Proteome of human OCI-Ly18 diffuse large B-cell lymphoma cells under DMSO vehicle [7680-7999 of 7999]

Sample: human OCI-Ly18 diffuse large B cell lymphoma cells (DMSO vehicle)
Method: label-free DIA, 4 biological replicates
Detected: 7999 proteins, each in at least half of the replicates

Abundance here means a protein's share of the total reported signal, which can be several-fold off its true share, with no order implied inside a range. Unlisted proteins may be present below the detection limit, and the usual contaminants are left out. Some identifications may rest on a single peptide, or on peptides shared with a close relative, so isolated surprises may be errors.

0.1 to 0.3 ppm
gene_name	name
AASDH	Beta-alanine-activating enzyme
ABCA3	Phospholipid-transporting ATPase ABCA3
ACAD11	Acyl-CoA dehydrogenase family member 11
ADAT1	tRNA-specific adenosine deaminase 1
AGFG2	Arf-GAP domain and FG repeat-containing protein 2
ALDH1L1	Cytosolic 10-formyltetrahydrofolate dehydrogenase
APBA3	Amyloid-beta A4 precursor protein-binding family A member 3
ARHGAP21	Rho GTPase-activating protein 21
ARL13B	ADP-ribosylation factor-like protein 13B
ARMC5	Armadillo repeat-containing protein 5
ASPHD2	Aspartate beta-hydroxylase domain-containing protein 2
ATF6	Cyclic AMP-dependent transcription factor ATF-6 alpha
ATF6B	Cyclic AMP-dependent transcription factor ATF-6 beta
ATG14	Beclin 1-associated autophagy-related key regulator
B4GALT4	Beta-1,4-galactosyltransferase 4
BDP1	Transcription factor TFIIIB component B'' homolog
BRPF3	Bromodomain and PHD finger-containing protein 3
CADM1	Cell adhesion molecule 1
CADPS	Calcium-dependent secretion activator 1
CCDC186	Coiled-coil domain-containing protein 186
CCDC82	Coiled-coil domain-containing protein 82
CCHCR1	Coiled-coil alpha-helical rod protein 1
CCNE1	G1/S-specific cyclin-E1
CDC42SE2	CDC42 small effector protein 2
CEND1	Cell cycle exit and neuronal differentiation protein 1
CEP104	Centrosomal protein of 104 kDa
CEP164	Centrosomal protein of 164 kDa
CHST2	Carbohydrate sulfotransferase 2
CPS1	Carbamoyl-phosphate synthase [ammonia], mitochondrial
CSF2RB	Cytokine receptor common subunit beta
CST3	Cystatin-C
CTC1	CST complex subunit CTC1
DALRD3	DALR anticodon-binding domain-containing protein 3
DCBLD2	Discoidin, CUB and LCCL domain-containing protein 2
DCUN1D2	DCN1-like protein 2
DCUN1D3	DCN1-like protein 3
DGAT1	Diacylglycerol O-acyltransferase 1
DISC1	Disrupted in schizophrenia 1 protein
DNAJC15	DnaJ homolog subfamily C member 15
DOP1A	Protein DOP1A
DPF1	Zinc finger protein neuro-d4
DPP10	Inactive dipeptidyl peptidase 10
DPYD	Dihydropyrimidine dehydrogenase [NADP(+)]
DTX3	Probable E3 ubiquitin-protein ligase DTX3
E2F7	Transcription factor E2F7
EIF2AK1	Eukaryotic translation initiation factor 2-alpha kinase 1
ELK1	ETS domain-containing protein Elk-1
ENPP5	Ectonucleotide pyrophosphatase/phosphodiesterase family member 5
EPOP	Elongin BC and Polycomb repressive complex 2-associated protein
ERAS	GTPase ERas
FAM171B	Protein FAM171B
FAM200C	Protein FAM200C
FAM53B	Protein FAM53B
FANCE	Fanconi anemia group E protein
FBXL17	F-box/LRR-repeat protein 17
FBXL8	F-box/LRR-repeat protein 8
FBXO6	F-box only protein 6
FCGRT	IgG receptor FcRn large subunit p51
FEZ2	Fasciculation and elongation protein zeta-2
FKBP7	Peptidyl-prolyl cis-trans isomerase FKBP7
FNIP1	Folliculin-interacting protein 1
GPATCH2L	G patch domain-containing protein 2-like
GPX3	Glutathione peroxidase 3
GRM1	Metabotropic glutamate receptor 1
GYPC	Glycophorin-C
HCFC2	Host cell factor 2
HDAC10	Polyamine deacetylase HDAC10
HECW2	E3 ubiquitin-protein ligase HECW2
HENMT1	Small RNA 2'-O-methyltransferase
HPGD	15-hydroxyprostaglandin dehydrogenase [NAD(+)]
IFITM2/IFITM1/IFITM3	Interferon-induced transmembrane protein 2
IL6ST	Interleukin-6 receptor subunit beta
KIF3C	Kinesin-like protein KIF3C
KIF5A	Kinesin heavy chain isoform 5A
KLHL21	Kelch-like protein 21
KLHL24	Kelch-like protein 24
KMT5A	N-lysine methyltransferase KMT5A
LIPT1	Lipoyl amidotransferase LIPT1, mitochondrial
LRRC8B	Volume-regulated anion channel subunit LRRC8B
LYST	Lysosomal-trafficking regulator
MARCHF3	E3 ubiquitin-protein ligase MARCHF3
MCAM	Cell surface glycoprotein MUC18
MFSD8	Major facilitator superfamily domain-containing protein 8
MTARC2/MTARC1	Mitochondrial amidoxime reducing component 2
MTSS2	Protein MTSS 2
NAA11	N-alpha-acetyltransferase 11
NAGPA	N-acetylglucosamine-1-phosphodiester alpha-N-acetylglucosaminidase
NCOA6	Nuclear receptor coactivator 6
NEDD9	Enhancer of filamentation 1
NEIL2	Endonuclease 8-like 2
NLRC5	Protein NLRC5
NOCT	Nocturnin
NQO1	NAD(P)H dehydrogenase [quinone] 1
NR1H2	Oxysterols receptor LXR-beta
PABIR2	PABIR family member 2
PAGR1	PAXIP1-associated glutamate-rich protein 1
PALS1	Protein PALS1
PDIK1L	Serine/threonine-protein kinase PDIK1L
PDP2	[Pyruvate dehydrogenase [acetyl-transferring]]-phosphatase 2, mitochondrial
PER3	Period circadian protein homolog 3
PGPEP1	Pyroglutamyl-peptidase 1
PICK1	PRKCA-binding protein
PIDD1	p53-induced death domain-containing protein 1
PJA1	E3 ubiquitin-protein ligase Praja-1
PLEKHA7	Pleckstrin homology domain-containing family A member 7
PLEKHA8/PLEKHA8P1	Pleckstrin homology domain-containing family A member 8
PNMA1	Paraneoplastic antigen Ma1
POMGNT1	Protein O-linked-mannose beta-1,2-N-acetylglucosaminyltransferase 1
POTEE	POTE ankyrin domain family member E
POU3F2/POU3F3/POU3F1	POU domain, class 3, transcription factor 2
PPP1R13B	Apoptosis-stimulating of p53 protein 1
PPP1R35	Protein phosphatase 1 regulatory subunit 35
PPP2R3C	Serine/threonine-protein phosphatase 2A regulatory subunit B'' subunit gamma
PRR14	Proline-rich protein 14
PRR3	Proline-rich protein 3
PTPN18	Tyrosine-protein phosphatase non-receptor type 18
PTPRG	Receptor-type tyrosine-protein phosphatase gamma
R3HDM4	R3H domain-containing protein 4
RAB11FIP5	Rab11 family-interacting protein 5
RBM47	RNA-binding protein 47
RECK	Reversion-inducing cysteine-rich protein with Kazal motifs
RGMB	Repulsive guidance molecule B
RINL	Ras and Rab interactor-like protein
RNF141	RING finger protein 141
RNFT1	E3 ubiquitin-protein ligase RNFT1
RSPRY1	RING finger and SPRY domain-containing protein 1
RTEL1	Regulator of telomere elongation helicase 1
RUNX3	Runt-related transcription factor 3
SALL2	Sal-like protein 2
SERINC3	Serine incorporator 3
SERPINE2	Glia-derived nexin
SESN3	Sestrin-3
SFXN3	Sideroflexin-3
SLC16A7	Monocarboxylate transporter 2
SLC27A1	Long-chain fatty acid transport protein 1
SLC35B1	Solute carrier family 35 member B1
SLC35D1	Nucleotide sugar transporter SLC35D1
SLC9B2	Sodium/hydrogen exchanger 9B2
SLF1	SMC5-SMC6 complex localization factor protein 1
SMIM20	Small integral membrane protein 20
SNAP25	Synaptosomal-associated protein 25
SNAPC3	snRNA-activating protein complex subunit 3
SNX22	Sorting nexin-22
SNX25	Sorting nexin-25
SORBS2	Sorbin and SH3 domain-containing protein 2
SSNA1	Microtubule nucleation factor SSNA1
ST8SIA4	CMP-N-acetylneuraminate-poly-alpha-2,8-sialyltransferase
STX11	Syntaxin-11
TAB3	TGF-beta-activated kinase 1 and MAP3K7-binding protein 3
TAF13	Transcription initiation factor TFIID subunit 13
TBC1D14	TBC1 domain family member 14
TCIRG1	V-type proton ATPase 116 kDa subunit a 3
TCTN3	Tectonic-3
TIMM8A	Mitochondrial import inner membrane translocase subunit Tim8 A
TLR10	Toll-like receptor 10
TMEM115	Transmembrane protein 115
TMEM179B	Transmembrane protein 179B
TMEM254	Transmembrane protein 254
TMEM62	Transmembrane protein 62
TP53I3	Quinone oxidoreductase PIG3
TRAF5	TNF receptor-associated factor 5
TRERF1	Transcriptional-regulating factor 1
TRIM37	E3 ubiquitin-protein ligase TRIM37
TSPAN9	Tetraspanin-9
TTC17	Tetratricopeptide repeat protein 17
UBE2D2	Ubiquitin-conjugating enzyme E2 D2
UBE2E1	Ubiquitin-conjugating enzyme E2 E1
ULBP2	UL16-binding protein 2
UMAD1	UBAP1-MVB12-associated (UMA)-domain containing protein 1
UNKL	Putative E3 ubiquitin-protein ligase UNKL
VNN2	Pantetheine hydrolase VNN2
VPS37B	Vacuolar protein sorting-associated protein 37B
VWA5A	von Willebrand factor A domain-containing protein 5A
WASL	Actin nucleation-promoting factor WASL
WDR90	WD repeat-containing protein 90
YBX2	Y-box-binding protein 2
ZMAT3	Zinc finger matrin-type protein 3
ZNF202	Zinc finger protein 202
ZNF227	Zinc finger protein 227
ZNF32	Zinc finger protein 32
ZNF382/ZNF684	Zinc finger protein 382
ZNF408	Zinc finger protein 408
ZNF496	Zinc finger protein 496
ZNF516	Zinc finger protein 516
ZNF532	Zinc finger protein 532
ZNF611/ZNF600	Zinc finger protein 611
ZNF709	Zinc finger protein 709
ZNF746/ZNF212/ZNF783	Zinc finger protein 746
ZSCAN21	Zinc finger and SCAN domain-containing protein 21
ZSCAN26	Zinc finger and SCAN domain-containing protein 26

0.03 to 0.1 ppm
symbol	protein
ABCD1	ATP-binding cassette sub-family D member 1
ACACB	Acetyl-CoA carboxylase 2
ADIPOR1	Adiponectin receptor protein 1
ALAS1	5-aminolevulinate synthase, non-specific, mitochondrial
AMMECR1L	AMMECR1-like protein
ANKRD11	Ankyrin repeat domain-containing protein 11
ANKRD26	Ankyrin repeat domain-containing protein 26
AP1M2	AP-1 complex subunit mu-2
AP1S3	AP-1 complex subunit sigma-3
AREL1	Apoptosis-resistant E3 ubiquitin protein ligase 1
ARHGAP44	Rho GTPase-activating protein 44
ASB1	Ankyrin repeat and SOCS box protein 1
ATXN7L2	Ataxin-7-like protein 2
B4GAT1	Beta-1,4-glucuronyltransferase 1
BBC3	Bcl-2-binding component 3, isoforms 1/2
BCLAF3	BCLAF1 and THRAP3 family member 3
BEND4	BEN domain-containing protein 4
BTN3A2	Butyrophilin subfamily 3 member A2
C2CD3	C2 domain-containing protein 3
CACNB1	Voltage-dependent L-type calcium channel subunit beta-1
CECR2	Chromatin remodeling regulator CECR2
CEFIP	Cardiac-enriched FHL2-interacting protein
CHPF2	Chondroitin sulfate glucuronyltransferase
CORO2B	Coronin-2B
DEAF1	Deformed epidermal autoregulatory factor 1 homolog
DENND11	DENN domain-containing protein 11
DGCR6L/DGCR6	Protein DGCR6L
DPYSL3	Dihydropyrimidinase-related protein 3
DPYSL4	Dihydropyrimidinase-related protein 4
DTX4	E3 ubiquitin-protein ligase DTX4
EFNB2	Ephrin-B2
FAM117A	Protein FAM117A
FAM221A	Protein FAM221A
FAM222B	Protein FAM222B
FLYWCH1/FLYWCH2	FLYWCH-type zinc finger-containing protein 1
FRAT1/FRAT2	Proto-oncogene FRAT1
GCNT1	Beta-1,3-galactosyl-O-glycosyl-glycoprotein beta-1,6-N-acetylglucosaminyltransferase
GNAQ	Guanine nucleotide-binding protein G(q) subunit alpha
GPANK1	G patch domain and ankyrin repeat-containing protein 1
ID1	DNA-binding protein inhibitor ID-1
IFNAR2	Interferon alpha/beta receptor 2
KDM5B	Lysine-specific demethylase 5B
KIAA0753	Protein moonraker
KIAA1217	Sickle tail protein homolog
KIAA1549	UPF0606 protein KIAA1549
KIF7	Kinesin-like protein KIF7
KIZ	Centrosomal protein kizuna
KMT5B	Histone-lysine N-methyltransferase KMT5B
LTBP1	Latent-transforming growth factor beta-binding protein 1
MAB21L1/MAB21L2	Putative nucleotidyltransferase MAB21L1
MAGED4	Melanoma-associated antigen D4
MAGI3	Membrane-associated guanylate kinase, WW and PDZ domain-containing protein 3
MARCHF7	E3 ubiquitin-protein ligase MARCHF7
MDM2	E3 ubiquitin-protein ligase Mdm2
MFSD9	Major facilitator superfamily domain-containing protein 9
MIIP	Migration and invasion-inhibitory protein
MKNK2	MAP kinase-interacting serine/threonine-protein kinase 2
MLH3	DNA mismatch repair protein Mlh3
MT-ND3	NADH-ubiquinone oxidoreductase chain 3
MTARC1	Mitochondrial amidoxime-reducing component 1
MVB12B	Multivesicular body subunit 12B
N4BP2L2	NEDD4-binding protein 2-like 2
NEK2	Serine/threonine-protein kinase Nek2
NLGN4X/NLGN2	Neuroligin-4, X-linked
NPHP4	Nephrocystin-4
NUDT8	Mitochondrial coenzyme A diphosphatase NUDT8
NUMBL	Numb-like protein
OSBPL10	Oxysterol-binding protein-related protein 10
PHETA1	Sesquipedalian-1
PIK3IP1	Phosphoinositide-3-kinase-interacting protein 1
PIK3R3	Phosphatidylinositol 3-kinase regulatory subunit gamma
PIP4P2	Type 2 phosphatidylinositol 4,5-bisphosphate 4-phosphatase
PLEKHB1	Pleckstrin homology domain-containing family B member 1
PPRC1	Peroxisome proliferator-activated receptor gamma coactivator-related protein 1
PREX1	Phosphatidylinositol 3,4,5-trisphosphate-dependent Rac exchanger 1 protein
PRKAG2	5'-AMP-activated protein kinase subunit gamma-2
RXYLT1	Ribitol-5-phosphate xylosyltransferase 1
SIX4	Homeobox protein SIX4
SLC18B1	MFS-type transporter SLC18B1
SLC33A1	Acetyl-coenzyme A transporter 1
SNRNP25	U11/U12 small nuclear ribonucleoprotein 25 kDa protein
SNX9	Sorting nexin-9
SPCS1	Signal peptidase complex subunit 1
SPIDR	DNA repair-scaffolding protein
SPPL3	Signal peptide peptidase-like 3
SSH1	Protein phosphatase Slingshot homolog 1
STARD9/KIF9	StAR-related lipid transfer protein 9
TFCP2L1	Transcription factor CP2-like protein 1
TMCO4	Transmembrane and coiled-coil domain-containing protein 4
TMUB2	Transmembrane and ubiquitin-like domain-containing protein 2
TNIK	TRAF2 and NCK-interacting protein kinase
TNS3	Tensin-3
TOB2	Protein Tob2
TTLL4	Tubulin monoglutamylase TTLL4
UBXN8	UBX domain-containing protein 8
UQCC4	Ubiquinol-cytochrome c reductase complex assembly factor 4
USB1	U6 snRNA phosphodiesterase 1
WIPF2	WAS/WASL-interacting protein family member 2
ZMYM6	Zinc finger MYM-type protein 6
ZNF221/ZNF155/ZNF45/…	Zinc finger protein 221
ZNF239	Zinc finger protein 239
ZNF395	Zinc finger protein 395
ZNF587B/ZNF417/ZNF587	Zinc finger protein 587B
ZNF701/ZNF888	Zinc finger protein 701
ZNF813	Zinc finger protein 813
ZNF92/ZNF430	Zinc finger protein 92

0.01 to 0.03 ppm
gene	protein
BORA	Protein aurora borealis
C22orf39	Synaptic plasticity regulator PANTS
DLGAP4	Disks large-associated protein 4
FASTK	Fas-activated serine/threonine kinase
FKBP1B	Peptidyl-prolyl cis-trans isomerase FKBP1B
HLA-F	HLA class I histocompatibility antigen, alpha chain F
IFIT1	Antiviral innate immune response effector IFIT1
IFIT2	Interferon-induced protein with tetratricopeptide repeats 2
KSR1	Kinase suppressor of Ras 1
LMBR1/LMBR1L	Limb region 1 protein homolog
MAST1	Microtubule-associated serine/threonine-protein kinase 1
MED31	Mediator of RNA polymerase II transcription subunit 31
MFSD14A	Hippocampus abundant transcript 1 protein
MIDN	Midnolin
PTPN7	Tyrosine-protein phosphatase non-receptor type 7
RPGRIP1L	Protein fantom
SHROOM1	Protein Shroom1
SVIP	Small VCP/p97-interacting protein
TMEM19	Transmembrane protein 19
UBE2E3	Ubiquitin-conjugating enzyme E2 E3
ZNF747/ZNF764	Zinc finger protein 747
ZXDB/ZXDA	Zinc finger X-linked protein ZXDB

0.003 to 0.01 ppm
symbol	protein_name
FOXD2	Forkhead box protein D2
OTUD7B/OTUD7A	OTU domain-containing protein 7B